# Chlorocebus sabaeus IMPDH1 (Inosine-5'-monophosphate dehydrogenase)

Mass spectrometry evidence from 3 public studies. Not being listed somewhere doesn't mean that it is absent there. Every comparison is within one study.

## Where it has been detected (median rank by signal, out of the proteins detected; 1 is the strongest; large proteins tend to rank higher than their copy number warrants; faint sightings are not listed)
* Vero E6 cells (Chlorocebus sabaeus with Severe acute respiratory syndrome coronavirus 2) [#2000 of 5300 (2 studies, 2000 to 2100)]
* Vero E6 cells [#2300 of 6100 (1 study)]
* COS-7 cells [#2700 of 7900 (1 study)]